== Proteome of human circulating blood neutrophils from healthy volunteers before and after high-altitude exposure (1 to 319 of 3828) ==

Neutrophils were isolated from the blood of healthy adult volunteers, with red blood cells lysed away, and profiled by label-free mass spectrometry. Samples were taken both at baseline and 3–4 months after a week spent at high altitude, where low blood oxygen (hypoxemia) develops; here all samples are pooled to describe what these cells contain. Neutrophils are short-lived cells that store antimicrobial proteins in distinct granules: azurophilic granules (myeloperoxidase, elastase, defensins), specific granules (lactoferrin) and gelatinase granules (MMP9).

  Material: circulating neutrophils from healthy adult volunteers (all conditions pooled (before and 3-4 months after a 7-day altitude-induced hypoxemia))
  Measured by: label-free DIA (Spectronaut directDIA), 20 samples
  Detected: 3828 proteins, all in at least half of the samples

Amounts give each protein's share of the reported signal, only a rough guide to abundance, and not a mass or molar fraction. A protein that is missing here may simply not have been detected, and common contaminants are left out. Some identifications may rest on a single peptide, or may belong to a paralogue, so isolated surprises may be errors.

1. LTF (Lactotransferrin); 8.8%
2. ACTB (Actin, cytoplasmic 1); 7.4%
3. S100A9 (Protein S100-A9); 3.7%
4. H4C1 (Histone H4); 3.7%
5. MPO (Myeloperoxidase); 3.5%
6. S100A8 (Protein S100-A8); 3.5%
7. DEFA1 (Neutrophil defensin 1); 3.1%
8. CTSG (Cathepsin G); 2.4%
9. H2BC18/H2BC9 (Histone H2B type 2-F); 2.2%
10. ELANE (Neutrophil elastase); 2%
11. GAPDH (Glyceraldehyde-3-phosphate dehydrogenase); 1.7%
12. H2AC11/H2AC7/H2AC12/… (Histone H2A type 1); 1.3%
13. LCP1 (Plastin-2); 1.3%
14. MYH9 (Myosin-9); 1.2%
15. VIM (Vimentin); 1.1%
16. PKM (Pyruvate kinase PKM); 1.1%
17. PRTN3 (Myeloblastin); 1%
18. AZU1 (Azurocidin); 1%
19. LYZ (Lysozyme C); 0.94%
20. PFN1 (Profilin-1); 0.94%
21. MNDA (Myeloid cell nuclear differentiation antigen); 0.91%
22. H1-2 (Histone H1.2); 0.88%
23. ANXA1 (Annexin A1); 0.83%
24. H3C1 (Histone H3.1); 0.76%
25. LCN2 (Neutrophil gelatinase-associated lipocalin); 0.75%
26. MMP9 (Matrix metalloproteinase-9); 0.74%
27. ENO1 (Alpha-enolase); 0.68%
28. TKT (Transketolase); 0.64%
29. GSN (Gelsolin); 0.63%
30. ANXA3 (Annexin A3); 0.58%
31. SERPINB1 (Leukocyte elastase inhibitor); 0.54%
32. ACTN1 (Alpha-actinin-1); 0.53%
33. H1-5 (Histone H1.5); 0.53%
34. FLNA (Filamin-A); 0.48%
35. CFL1 (Cofilin-1); 0.46%
36. HSPA1A/HSPA1B (Heat shock 70 kDa protein 1A); 0.45%
37. PGD (6-phosphogluconate dehydrogenase, decarboxylating); 0.44%
38. PGK1 (Phosphoglycerate kinase 1); 0.43%
39. CORO1A (Coronin-1A); 0.42%
40. BPI (Bactericidal permeability-increasing protein); 0.41%
41. GPI (Glucose-6-phosphate isomerase); 0.38%
42. CAMP (Cathelicidin antimicrobial peptide); 0.38%
43. ITGAM (Integrin alpha-M); 0.37%
44. CAP1 (Adenylyl cyclase-associated protein 1); 0.37%
45. ARHGDIB (Rho GDP-dissociation inhibitor 2); 0.34%
46. ALDOA (Fructose-bisphosphate aldolase A); 0.33%
47. CAT (Catalase); 0.31%
48. ITGB2 (Integrin beta-2); 0.3%
49. GCA (Grancalcin); 0.3%
50. ANXA6 (Annexin A6); 0.28%
51. LDHA (L-lactate dehydrogenase A chain); 0.27%
52. RNASE2 (Non-secretory ribonuclease); 0.26%
53. G6PD (Glucose-6-phosphate 1-dehydrogenase); 0.26%
54. LTA4H (Leukotriene A-4 hydrolase); 0.25%
55. TLN1 (Talin-1); 0.25%
56. TALDO1 (Transaldolase); 0.24%
57. TUBA1B (Tubulin alpha-1B chain); 0.23%
58. MSN (Moesin); 0.22%
59. PYGL (Glycogen phosphorylase, liver form); 0.22%
60. IQGAP1 (Ras GTPase-activating-like protein IQGAP1); 0.22%
61. GSTP1 (Glutathione S-transferase P); 0.21%
62. H2BC20P/H2BC19P (Putative histone H2B type 2-C); 0.21%
63. TUBB4B (Tubulin beta-4B chain); 0.19%
64. P4HB (Protein disulfide-isomerase); 0.19%
65. PPIA (Peptidyl-prolyl cis-trans isomerase A); 0.19%
66. PADI4 (Protein-arginine deiminase type-4); 0.18%
67. TPM3 (Tropomyosin alpha-3 chain); 0.18%
68. RPS27A (Ubiquitin-ribosomal protein eS31 fusion protein); 0.18%
69. TPI1 (Triosephosphate isomerase); 0.17%
70. ENO3 (Beta-enolase); 0.17%
71. YWHAB (14-3-3 protein beta/alpha); 0.16%
72. HSPA8 (Heat shock cognate 71 kDa protein); 0.16%
73. H1-4 (Histone H1.4); 0.16%
74. TCN1 (Transcobalamin-1); 0.16%
75. HP (Haptoglobin); 0.16%
76. CLC (Galectin-10); 0.16%
77. ACTR3 (Actin-related protein 3); 0.15%
78. MMP8 (Neutrophil collagenase); 0.15%
79. STOM (Stomatin); 0.15%
80. RDX (Radixin); 0.15%
81. PGAM1 (Phosphoglycerate mutase 1); 0.15%
82. HK3 (Hexokinase-3); 0.15%
83. WDR1 (WD repeat-containing protein 1); 0.15%
84. ARPC2 (Actin-related protein 2/3 complex subunit 2); 0.14%
85. GNAI2 (Guanine nucleotide-binding protein G(i) subunit alpha-2); 0.13%
86. CYBB (NADPH oxidase 2); 0.13%
87. RAC1 (Ras-related C3 botulinum toxin substrate 1); 0.13%
88. LSP1 (Lymphocyte-specific protein 1); 0.13%
89. NAMPT (Nicotinamide phosphoribosyltransferase); 0.13%
90. ACTN4 (Alpha-actinin-4); 0.13%
91. VCL (Vinculin); 0.13%
92. PRDX5 (Peroxiredoxin-5, mitochondrial); 0.12%
93. ARPC1B (Actin-related protein 2/3 complex subunit 1B); 0.12%
94. ALB (Albumin); 0.12%
95. RAB44 (Ras-related protein Rab-44); 0.12%
96. APMAP (Adipocyte plasma membrane-associated protein); 0.12%
97. MACROH2A1 (Core histone macro-H2A.1); 0.12%
98. EEF1A1 (Elongation factor 1-alpha 1); 0.12%
99. YWHAZ (14-3-3 protein zeta/delta); 0.12%
100. PTPRC (Receptor-type tyrosine-protein phosphatase C); 0.12%
101. RAC2 (Ras-related C3 botulinum toxin substrate 2); 0.11%
102. OLFM4 (Olfactomedin-4); 0.11%
103. VAT1 (Synaptic vesicle membrane protein VAT-1 homolog); 0.11%
104. DYSF (Dysferlin); 0.11%
105. BASP1 (Brain acid soluble protein 1); 0.11%
106. GDI2 (Rab GDP dissociation inhibitor beta); 0.11%
107. NCF1 (Neutrophil cytosol factor 1); 0.11%
108. CLTC (Clathrin heavy chain 1); 0.11%
109. NCF2 (Neutrophil cytosol factor 2); 0.11%
110. MYO1F (Unconventional myosin-If); 0.1%
111. ACTR2 (Actin-related protein 2); 0.1%
112. MYL12B/MYL12A (Myosin regulatory light chain 12B); 0.099%
113. ARPC4 (Actin-related protein 2/3 complex subunit 4); 0.098%
114. PGLYRP1 (Peptidoglycan recognition protein 1); 0.098%
115. PLCB2 (1-phosphatidylinositol 4,5-bisphosphate phosphodiesterase beta-2); 0.096%
116. HNRNPA2B1 (Heterogeneous nuclear ribonucleoproteins A2/B1); 0.095%
117. ACTG1 (Actin, cytoplasmic 2); 0.094%
118. FERMT3 (Fermitin family homolog 3); 0.093%
119. S100A12 (Protein S100-A12); 0.092%
120. CANX (Calnexin); 0.092%
121. RHOA (Transforming protein RhoA); 0.091%
122. PRG3 (Proteoglycan 3); 0.09%
123. HMGB2 (High mobility group protein B2); 0.09%
124. HSP90AB1 (Heat shock protein HSP 90-beta); 0.089%
125. EHD1 (EH domain-containing protein 1); 0.088%
126. CALR (Calreticulin); 0.087%
127. CAPZA1 (F-actin-capping protein subunit alpha-1); 0.086%
128. EIF3A (Eukaryotic translation initiation factor 3 subunit A); 0.085%
129. ANXA11 (Annexin A11); 0.085%
130. CLIC1 (Chloride intracellular channel protein 1); 0.084%
131. PNP (Purine nucleoside phosphorylase); 0.083%
132. RAB7A (Ras-related protein Rab-7a); 0.082%
133. LMNB1 (Lamin-B1); 0.081%
134. ZYX (Zyxin); 0.08%
135. H3-7 (Histone H3-7); 0.079%
136. CAPZB (F-actin-capping protein subunit beta); 0.078%
137. UBA1 (Ubiquitin-like modifier-activating enzyme 1); 0.073%
138. RETN (Resistin); 0.072%
139. PDIA3 (Protein disulfide-isomerase A3); 0.071%
140. SPTBN1 (Spectrin beta chain, non-erythrocytic 1); 0.071%
141. CAPG (Macrophage-capping protein); 0.069%
142. ARF1 (ADP-ribosylation factor 1); 0.069%
143. HMGB1 (High mobility group protein B1); 0.068%
144. DYNC1H1 (Cytoplasmic dynein 1 heavy chain 1); 0.068%
145. EFHD2 (EF-hand domain-containing protein D2); 0.068%
146. CDA (Cytidine deaminase); 0.068%
147. RAB27A (Ras-related protein Rab-27A); 0.067%
148. ANXA5 (Annexin A5); 0.067%
149. PTPN6 (Tyrosine-protein phosphatase non-receptor type 6); 0.067%
150. SPTAN1 (Spectrin alpha chain, non-erythrocytic 1); 0.067%
151. CEACAM6 (Cell adhesion molecule CEACAM6); 0.066%
152. CAPN1 (Calpain-1 catalytic subunit); 0.066%
153. CDC42 (Cell division control protein 42 homolog); 0.065%
154. HSPA5 (Endoplasmic reticulum chaperone BiP); 0.065%
155. SYNE1 (Nesprin-1); 0.065%
156. NCF4 (Neutrophil cytosol factor 4); 0.065%
157. TXN (Thioredoxin); 0.065%
158. RAP1B (Ras-related protein Rap-1b); 0.065%
159. LASP1 (LIM and SH3 domain protein 1); 0.065%
160. VCP (Transitional endoplasmic reticulum ATPase); 0.064%
161. HSP90AA1 (Heat shock protein HSP 90-alpha); 0.063%
162. HCLS1 (Hematopoietic lineage cell-specific protein); 0.062%
163. MYL6 (Myosin light polypeptide 6); 0.062%
164. S100A4 (Protein S100-A4); 0.062%
165. TRAPPC12 (Trafficking protein particle complex subunit 12); 0.062%
166. MTHFD1 (C-1-tetrahydrofolate synthase, cytoplasmic); 0.061%
167. CYRIB (CYFIP-related Rac1 interactor B); 0.059%
168. PPIB (Peptidyl-prolyl cis-trans isomerase B); 0.059%
169. EEF2 (Elongation factor 2); 0.058%
170. COTL1 (Coactosin-like protein); 0.058%
171. GSTO1 (Glutathione S-transferase omega-1); 0.057%
172. CEACAM1 (Cell adhesion molecule CEACAM1); 0.057%
173. CPNE3 (Copine-3); 0.057%
174. CHI3L1 (Chitinase-3-like protein 1); 0.057%
175. HNRNPU (Heterogeneous nuclear ribonucleoprotein U); 0.057%
176. ALOX5AP (Arachidonate 5-lipoxygenase-activating protein); 0.057%
177. GNB2 (Guanine nucleotide-binding protein G(I)/G(S)/G(T) subunit beta-2); 0.057%
178. TUBB (Tubulin beta chain); 0.056%
179. UGP2 (UTP--glucose-1-phosphate uridylyltransferase); 0.056%
180. SERPINB10 (Serpin B10); 0.056%
181. ARPC5 (Actin-related protein 2/3 complex subunit 5); 0.055%
182. VASP (Vasodilator-stimulated phosphoprotein); 0.053%
183. PLBD1 (Phospholipase B-like 1); 0.053%
184. RAB11B (Ras-related protein Rab-11B); 0.053%
185. ALOX5 (Polyunsaturated fatty acid 5-lipoxygenase); 0.052%
186. FMNL1 (Formin-like protein 1); 0.052%
187. PRDX6 (Peroxiredoxin-6); 0.051%
188. PLEC (Plectin); 0.05%
189. SERPINA1 (Alpha-1-antitrypsin); 0.049%
190. LBR (Delta(14)-sterol reductase LBR); 0.049%
191. HNRNPK (Heterogeneous nuclear ribonucleoprotein K); 0.049%
192. CAPZA2 (F-actin-capping protein subunit alpha-2); 0.049%
193. LDHB (L-lactate dehydrogenase B chain); 0.048%
194. HSP90B1 (Endoplasmin); 0.048%
195. PRKDC (DNA-dependent protein kinase catalytic subunit); 0.047%
196. ANXA4 (Annexin A4); 0.047%
197. ATP5F1B (ATP synthase F(1) complex subunit beta, mitochondrial); 0.047%
198. RHOG (Rho-related GTP-binding protein RhoG); 0.047%
199. PADI2 (Protein-arginine deiminase type-2); 0.047%
200. PGM1 (Phosphoglucomutase-1); 0.046%
201. NME2 (Nucleoside diphosphate kinase B); 0.046%
202. ARHGDIA (Rho GDP-dissociation inhibitor 1); 0.045%
203. H1-10 (Histone H1.10); 0.045%
204. CYBA (Cytochrome b-245 light chain); 0.045%
205. ADSS2 (Adenylosuccinate synthetase isozyme 2); 0.045%
206. H2AZ1/H2AZ2 (Histone H2A.Z); 0.044%
207. ARPC3 (Actin-related protein 2/3 complex subunit 3); 0.043%
208. ARG1 (Arginase-1); 0.043%
209. PSMA3 (Proteasome subunit alpha type-3); 0.043%
210. POTEI (POTE ankyrin domain family member I); 0.042%
211. APOBR (Apolipoprotein B receptor); 0.042%
212. MVP (Major vault protein); 0.042%
213. HP1BP3 (Heterochromatin protein 1-binding protein 3); 0.042%
214. PSME1 (Proteasome activator complex subunit 1); 0.042%
215. PARK7 (Parkinson disease protein 7); 0.042%
216. PYGM (Glycogen phosphorylase, muscle form); 0.041%
217. FKBP1A (Peptidyl-prolyl cis-trans isomerase FKBP1A); 0.041%
218. CAST (Calpastatin); 0.041%
219. RNH1 (Ribonuclease inhibitor); 0.041%
220. MGAM (Maltase-glucoamylase); 0.04%
221. GYG1 (Glycogenin-1); 0.04%
222. RAN (GTP-binding nuclear protein Ran); 0.04%
223. FLOT1 (Flotillin-1); 0.04%
224. GMFG (Glia maturation factor gamma); 0.039%
225. CEACAM8 (Cell adhesion molecule CEACAM8); 0.039%
226. ATP5F1A (ATP synthase F(1) complex subunit alpha, mitochondrial); 0.039%
227. FLOT2 (Flotillin-2); 0.039%
228. CHIT1 (Chitotriosidase-1); 0.039%
229. CNN2 (Calponin-2); 0.038%
230. CASP10 (Caspase-10); 0.038%
231. ACTA1 (Actin, alpha skeletal muscle); 0.037%
232. VNN2 (Pantetheine hydrolase VNN2); 0.037%
233. UNC13D (Protein unc-13 homolog D); 0.037%
234. DNAJC13 (DnaJ homolog subfamily C member 13); 0.036%
235. GANAB (Neutral alpha-glucosidase AB); 0.036%
236. NHERF1 (Na(+)/H(+) exchange regulatory cofactor NHE-RF1); 0.036%
237. PDCD6IP (Programmed cell death 6-interacting protein); 0.036%
238. SERPINB8 (Serpin B8); 0.036%
239. OSTF1 (Osteoclast-stimulating factor 1); 0.036%
240. H1-0 (Histone H1.0); 0.035%
241. RNPEP (Aminopeptidase B); 0.035%
242. PLIN3 (Perilipin-3); 0.035%
243. MDH1 (Malate dehydrogenase, cytoplasmic); 0.035%
244. HNRNPM (Heterogeneous nuclear ribonucleoprotein M); 0.033%
245. NAGK (N-acetyl-D-glucosamine kinase); 0.033%
246. ACO2 (Aconitate hydratase, mitochondrial); 0.033%
247. DOCK2 (Dedicator of cytokinesis protein 2); 0.032%
248. SIRPA (Tyrosine-protein phosphatase non-receptor type substrate 1); 0.032%
249. TUBA4A (Tubulin alpha-4A chain); 0.032%
250. DBNL (Drebrin-like protein); 0.031%
251. HDGF (Hepatoma-derived growth factor); 0.031%
252. S100A6 (Protein S100-A6); 0.031%
253. ACLY (ATP-citrate synthase); 0.031%
254. PYCARD (Apoptosis-associated speck-like protein containing a CARD); 0.03%
255. FGR (Tyrosine-protein kinase Fgr); 0.03%
256. HMGN2 (Non-histone chromosomal protein HMG-17); 0.03%
257. TAGLN2 (Transgelin-2); 0.029%
258. PLCG2 (1-phosphatidylinositol 4,5-bisphosphate phosphodiesterase gamma-2); 0.029%
259. YWHAE (14-3-3 protein epsilon); 0.029%
260. CRISP3 (Cysteine-rich secretory protein 3); 0.029%
261. NIPBL (Nipped-B-like protein); 0.029%
262. GSR (Glutathione reductase, mitochondrial); 0.028%
263. RTN3 (Reticulon-3); 0.028%
264. ICAM3 (Intercellular adhesion molecule 3); 0.028%
265. SYK (Tyrosine-protein kinase SYK); 0.028%
266. CS (Citrate synthase, mitochondrial); 0.028%
267. PRAM1 (PML-RARA-regulated adapter molecule 1); 0.028%
268. DIAPH1 (Protein diaphanous homolog 1); 0.028%
269. HSPD1 (60 kDa heat shock protein, mitochondrial); 0.027%
270. ATP6V1B2 (V-type proton ATPase subunit B, brain isoform); 0.027%
271. EEF1G (Elongation factor 1-gamma); 0.027%
272. DNM2 (Dynamin-2); 0.027%
273. XRCC6 (X-ray repair cross-complementing protein 6); 0.027%
274. NPEPPS (Puromycin-sensitive aminopeptidase); 0.027%
275. HNRNPA1 (Heterogeneous nuclear ribonucleoprotein A1); 0.027%
276. S100A11 (Protein S100-A11); 0.027%
277. PGM2 (Phosphopentomutase); 0.027%
278. ANP32A (Acidic leucine-rich nuclear phosphoprotein 32 family member A); 0.027%
279. MDH2 (Malate dehydrogenase, mitochondrial); 0.027%
280. ITGAX (Integrin alpha-X); 0.026%
281. DDX39A (ATP-dependent RNA helicase DDX39A); 0.026%
282. IDH2 (Isocitrate dehydrogenase [NADP], mitochondrial); 0.026%
283. PPP1CA (Serine/threonine-protein phosphatase PP1-alpha catalytic subunit); 0.026%
284. SMC1A (Structural maintenance of chromosomes protein 1A); 0.026%
285. HNRNPC (Heterogeneous nuclear ribonucleoproteins C1/C2); 0.026%
286. ACSL1 (Long-chain-fatty-acid--CoA ligase 1); 0.026%
287. BST1 (ADP-ribosyl cyclase/cyclic ADP-ribose hydrolase 2); 0.026%
288. IL16 (Pro-interleukin-16); 0.026%
289. KPNB1 (Importin subunit beta-1); 0.026%
290. DHRS7 (Dehydrogenase/reductase SDR family member 7); 0.026%
291. IFI16 (Gamma-interferon-inducible protein 16); 0.026%
292. CYP4F3 (Cytochrome P450 4F3); 0.026%
293. ARHGEF1 (Rho guanine nucleotide exchange factor 1); 0.025%
294. XRCC5 (X-ray repair cross-complementing protein 5); 0.025%
295. SQOR (Sulfide:quinone oxidoreductase, mitochondrial); 0.025%
296. COPA (Coatomer subunit alpha); 0.025%
297. APEX1 (DNA repair nuclease/redox regulator APEX1); 0.025%
298. RPN1 (Dolichyl-diphosphooligosaccharide--protein glycosyltransferase subunit 1); 0.025%
299. H2AC21 (Histone H2A type 2-B); 0.025%
300. PRDX3 (Thioredoxin-dependent peroxide reductase, mitochondrial); 0.025%
301. ATP6V1A (V-type proton ATPase catalytic subunit A); 0.025%
302. EIF5A (Eukaryotic translation initiation factor 5A-1); 0.024%
303. IQGAP2 (Ras GTPase-activating-like protein IQGAP2); 0.024%
304. AMPD3 (AMP deaminase 3); 0.024%
305. H1-3 (Histone H1.3); 0.024%
306. EIF4A1 (Eukaryotic initiation factor 4A-I); 0.024%
307. HCK (Tyrosine-protein kinase HCK); 0.024%
308. RAB5B (Ras-related protein Rab-5B); 0.024%
309. TWF2 (Twinfilin-2); 0.024%
310. PRKCD (Protein kinase C delta type); 0.024%
311. HNRNPD (Heterogeneous nuclear ribonucleoprotein D0); 0.024%
312. LPCAT2 (Lysophosphatidylcholine acyltransferase 2); 0.024%
313. ALDOC (Fructose-bisphosphate aldolase C); 0.024%
314. LAMP2 (Lysosome-associated membrane glycoprotein 2); 0.024%
315. PCBP1 (Poly(rC)-binding protein 1); 0.024%
316. PFKL (ATP-dependent 6-phosphofructokinase, liver type); 0.024%
317. GYS1 (Glycogen [starch] synthase, muscle); 0.023%
318. TMPO (Lamina-associated polypeptide 2, isoforms beta/gamma); 0.023%
319. VPS35 (Vacuolar protein sorting-associated protein 35); 0.023%

Granule cargo dominates the top of the list: lactotransferrin leads, and azurophilic proteins such as myeloperoxidase, defensin 1, cathepsin G, neutrophil elastase, myeloblastin and azurocidin rank high, alongside actin and the cytosolic calprotectin pair S100A8 and S100A9. Core histones are abundant, as expected in a cell with a densely packed, multilobed nucleus and little cytoplasmic machinery. Values are each protein's share of the total signal in a sample, not absolute amounts. The 20 samples are before-and-after draws from the same volunteers, so they represent fewer individuals.